# Ribosomal RNA processing 1B (RRP1B) in Chlorocebus sabaeus

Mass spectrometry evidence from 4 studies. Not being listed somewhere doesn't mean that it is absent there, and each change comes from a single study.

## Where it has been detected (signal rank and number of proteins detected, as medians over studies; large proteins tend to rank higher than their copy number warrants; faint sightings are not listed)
- Vero E6 cells — no. 1200 of 5100 (2 studies, 500 to 2000)
- COS-7 cells — no. 1700 of 7900 (1 study)
- Vero E6 cells (Chlorocebus sabaeus with Severe acute respiratory syndrome coronavirus 2) — no. 1800 of 4400 (3 studies, 320 to 2600)